Title: Prkaa1, 5'-AMP-activated protein kinase catalytic subunit alpha-1 in Mus musculus [Q5EG47] (entries 1 to 171 of 343)

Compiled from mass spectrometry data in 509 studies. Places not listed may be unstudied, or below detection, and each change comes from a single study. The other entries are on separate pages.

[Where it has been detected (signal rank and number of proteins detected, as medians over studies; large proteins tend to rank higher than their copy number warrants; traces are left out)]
• glomeruli  #850 of 9700 (1 study)
• MIN6 cells  #740 of 5600 (2 studies, 650 to 830)
• primary myoblasts  #930 of 6000 (1 study)
• late 2-cell embryo  #880 of 5200 (2 studies, 850 to 920)
• nucleus pulposus  #850 of 4300 (1 study)
• kidney glomerulus  #1200 of 8800 (1 study)
• late 1-cell embryo  #980 of 5200 (2 studies, 870 to 1100)
• MII oocytes  #1100 of 5200 (3 studies, 910 to 1600)
• lung fibroblasts  #1300 of 7100 (1 study)
• thoracic aorta  #1400 of 7900 (1 study)
• 8-cell embryo  #1000 of 3900 (2 studies, 750 to 1300)
• CLU177 cells  #1100 of 4100 (1 study)
• C2C12 cells  #1300 of 6100 (2 studies, 890 to 1700)
• NSC-34 cells  #1300 of 6300 (1 study)
• gastric epithelial cells  #1100 of 4400 (1 study)
• cortical astrocytes  #1400 of 6500 (1 study)
• liver endothelial cells  #1100 of 4100 (1 study)
• MEF cells  #1200 of 5100 (1 study)
• induced regulatory T cells  #1100 of 3800 (1 study)
• dentate gyrus  #1200 of 4700 (1 study)
• diaphragm  #1400 of 6100 (1 study)
• MH22a cells  #1400 of 6300 (1 study)
• tenocytes  #1400 of 6200 (1 study)
• activated CD4+ T cells  #1200 of 4600 (2 studies, 960 to 1500)
• small intestine  #1400 of 6000 (2 studies, 410 to 2400)
• AML12 cells  #1200 of 4100 (3 studies, 1100 to 2000)
• lung neutrophils  #1200 of 4000 (2 studies, 780 to 1600)
• B16 cells  #1400 of 5600 (1 study)
• intestinal epithelial cells  #1600 of 7300 (1 study)
• spinal cord macrophages  #1700 of 8400 (1 study)
• reticulocytes  #850 of 2000 (1 study)
• fibroblasts  #1500 of 6400 (2 studies)
• pancreatic cancer organoids  #1400 of 5100 (1 study)
• mesangial cells  #1200 of 3500 (1 study)
• lens fiber cells  #940 of 2300 (1 study)
• small cell lung cancer cells  #1500 of 5700 (1 study)
• glomerular endothelial cells  #1300 of 4000 (1 study)
• aorta  #1300 of 4400 (3 studies, 1200 to 1400)
• natural killer cells  #1400 of 4600 (1 study)
• spleen  #1600 of 6600 (11 studies, middle half 1500 to 1900)
• Hepa 1-6 cells  #1600 of 6100 (2 studies, 1100 to 2000)
• mIMCD-3 cells  #1400 of 5100 (2 studies, 1400 to 1500)
• bone marrow  #1800 of 7600 (2 studies, 1500 to 2100)
• pericytes  #1500 of 5000 (1 study)
• LLC cells  #1600 of 5500 (1 study)
• peritoneal macrophages  #1800 of 6800 (1 study)
• preCFU-E bone marrow progenitors  #1400 of 4400 (1 study)
• B cells  #1800 of 6800 (2 studies, 1500 to 2000)
• naive CD8+ T cells  #1500 of 4700 (2 studies, 1200 to 1800)
• hepatoma cells  #2000 of 8600 (1 study)
• MutuDC cells  #1800 of 6400 (1 study)
• thalamus  #2100 of 8800 (1 study)
• proximal colon  #1700 of 5900 (1 study)
• macrophages  #1600 of 5500 (2 studies, 1400 to 1900)
• embryonic fibroblasts  #1700 of 5900 (22 studies, middle half 1400 to 2100)
• synovial fluid cells  #1200 of 3100 (1 study)
• naive CD4+ T cells  #1300 of 3500 (4 studies, 910 to 1800)
• bEnd.3 cells  #1600 of 5300 (2 studies, 1600 to 1700)
• Neuro-2a cells  #1900 of 6900 (3 studies, 1100 to 2600)
• hippocampal neurons  #1900 of 7300 (2 studies, 1800 to 2000)
• alveolar macrophages  #1400 of 4000 (1 study)
• forebrain  #2000 of 7600 (1 study)
• MPC3 cells  #1200 of 2500 (1 study)
• morula  #1500 of 4300 (2 studies, 830 to 2200)
• ML-1 cells  #1900 of 7000 (1 study)
• pancreatic epithelial cells  #1700 of 5400 (1 study)
• adipose tissue  #1900 of 6500 (1 study)
• preMegE bone marrow progenitors  #1500 of 4200 (1 study)
• podocytes  #1700 of 5500 (2 studies, 1500 to 1900)
• pancreatic islets  #1800 of 5900 (5 studies, 650 to 2100)
• distal colon  #1800 of 6000 (1 study)
• cultured microglia  #2000 of 7000 (1 study)
• lung adenocarcinoma cells  #1800 of 5500 (1 study)
• embryo head  #2100 of 7400 (1 study)
• B16-F10 cells  #2100 of 7400 (1 study)
• liver sinusoidal endothelial cells  #2000 of 6500 (1 study)
• activated B cells  #2200 of 7800 (2 studies, 2100 to 2300)
• calvarial osteoblasts  #1700 of 4800 (1 study)
• midbrain  #1800 of 5100 (1 study)
• mast cells  #2000 of 6600 (1 study)
• stomach  #2200 of 7700 (3 studies, 2200 to 2400)
• lineage-negative bone marrow cells  #1600 of 4000 (1 study)
• glomerulus  #1600 of 4200 (5 studies, 1100 to 1900)
• spleen B cells  #1900 of 5900 (2 studies, 1600 to 2200)
• NIH-3T3 cells  #1800 of 5300 (6 studies, 1400 to 2400)
• dorsal root ganglion  #2200 of 7900 (3 studies, 1900 to 2800)
• CD8+ T cells  #2100 of 6700 (12 studies, middle half 1900 to 2500)
• ileum  #2000 of 6100 (1 study)
• cecum  #1700 of 4200 (1 study)
• reprogrammed hepatocytes  #1600 of 3800 (1 study)
• intestinal crypts  #1600 of 3800 (2 studies, 1200 to 1900)
• CT26 cells  #1200 of 2100 (1 study)
• jejunum  #1900 of 5400 (3 studies, 1800 to 3300)
• LM3 cells  #2000 of 5800 (1 study)
• colon epithelial cells  #2000 of 5800 (4 studies, 1600 to 2500)
• cancer-associated fibroblasts  #1900 of 5500 (1 study)
• abscess interface (Mus musculus with Staphylococcus aureus)  #1200 of 2200 (1 study)
• bone marrow-derived macrophages  #1900 of 5100 (11 studies, middle half 1600 to 2100)
• Th2 cells  #2200 of 7200 (2 studies, 2100 to 2300)
• bone marrow neutrophils  #1700 of 4000 (3 studies, 1000 to 1800)
• brown adipose tissue  #1800 of 4600 (9 studies, middle half 1700 to 2000)
• splenic red pulp macrophages  #2100 of 6400 (1 study)
• cytotoxic T cells  #2100 of 6600 (5 studies, 1800 to 2900)
• lung tumor-derived cells  #1100 of 1800 (1 study)
• oocytes  #1600 of 3600 (4 studies, 930 to 2100)
• microglia  #2100 of 6100 (8 studies, middle half 1800 to 2600)
• thymus  #2400 of 7800 (3 studies, 1900 to 2700)
• kidney medullary cells  #1700 of 4200 (1 study)
• inhibitory forebrain neurons  #1600 of 3800 (1 study)
• epididymal white adipose tissue  #2000 of 5500 (4 studies, 1400 to 2500)
• bone marrow inflammatory monocytes  #2200 of 6700 (1 study)
• Pfa1 cells  #1700 of 4100 (1 study)
• lung  #2000 of 5400 (18 studies, middle half 1700 to 2400)
• liver-recruited macrophages  #1900 of 4600 (1 study)
• Th17 cells  #2100 of 6000 (1 study)
• C2C12 myotubes  #1700 of 3800 (3 studies, 1300 to 1700)
• 1-cell embryo  #1400 of 2500 (1 study)
• cortical thymic epithelial cells  #1500 of 2900 (1 study)
• large intestine  #2300 of 7300 (1 study)
• bone marrow-derived macrophages (Mus musculus with Mycobacterium avium)  #1300 of 2100 (1 study)
• preosteoclasts  #2000 of 5600 (1 study)
• blood myeloid cells  #2100 of 6000 (1 study)
• Pfa1 embryonic fibroblasts  #1200 of 1900 (1 study)
• colon  #1800 of 4400 (8 studies, middle half 1700 to 2200)
• leukemia stem cells  #2200 of 6100 (2 studies, 1700 to 2600)
• CD4+ T cells  #2300 of 7100 (7 studies, 1500 to 2500)
• visceral adipose tissue  #2200 of 6300 (2 studies, 1800 to 2600)
• iKras PDAC cells  #2000 of 5100 (1 study)
• sciatic nerve  #2100 of 5500 (6 studies, 1800 to 2600)
• Y1 cells  #1600 of 3400 (1 study)
• tendon  #1700 of 3600 (1 study)
• lymph node T cells  #2300 of 7000 (1 study)
• spinal cord  #2100 of 5300 (2 studies, 2000 to 2100)
• muscle satellite cells  #1500 of 2700 (1 study)
• blood basophils  #1700 of 3700 (1 study)
• lymph node fibroblastic reticular cells  #1500 of 2800 (1 study)
• J774A.1 cells  #2200 of 5900 (1 study)
• forearm bone  #2300 of 6400 (1 study)
• subcutaneous adipose tissue  #2300 of 6200 (2 studies, 2000 to 2500)
• aortic root  #1400 of 2400 (1 study)
• cortical neurons  #2300 of 6200 (4 studies, 1800 to 4900)
• immortalized bone marrow-derived macrophages  #2200 of 5700 (2 studies, 1600 to 2800)
• 3T3-L1 adipocytes  #1600 of 3000 (1 study)
• N9 microglia  #2300 of 6300 (1 study)
• cardiac outflow tract  #2300 of 6200 (1 study)
• Hoxb8-derived macrophages  #1900 of 4300 (1 study)
• oocytes and preimplantation embryos  #1500 of 2600 (1 study)
• pelvis  #2300 of 6100 (1 study)
• skin fibroblasts  #2200 of 5400 (1 study)
• 2-cell embryo  #1400 of 2200 (1 study)
• kidney abscess (Mus musculus with Staphylococcus aureus)  #1400 of 2100 (1 study)
• fetal liver HSPCs  #1800 of 3800 (1 study)
• AML cells  #2200 of 5600 (1 study)
• immortalized macrophages  #2100 of 4900 (1 study)
• RAW264.7 cells  #2200 of 5300 (3 studies, 2200 to 2500)
• somites  #2600 of 7500 (1 study)
• γδT17 cells  #2400 of 6100 (1 study)
• pulmonary artery smooth muscle cells  #1500 of 2200 (1 study)
• muscle stem cells  #2400 of 5900 (2 studies, 2300 to 2400)
• heart left ventricle  #2100 of 4700 (2 studies, 1700 to 2500)
• BMA3.1A7 cells  #2300 of 5500 (1 study)
• calvaria  #2100 of 4600 (1 study)
• marginal zone B cells  #2200 of 4900 (1 study)
• cerebellum  #2400 of 6000 (7 studies, 1300 to 3000)
• neuroblastoma tumor  #2800 of 8200 (2 studies, 2300 to 3300)
• small intestine epithelium  #2000 of 4200 (2 studies, 1900 to 2200)
• splenic marginal zone B cells  #2200 of 4900 (1 study)
• muscle-tendon junction  #1800 of 3400 (1 study)
• skin  #2300 of 5500 (2 studies, 1900 to 2800)
• pancreatic cancer cells  #2700 of 7100 (1 study)
• intestinal organoids  #2100 of 4600 (3 studies, 1500 to 3000)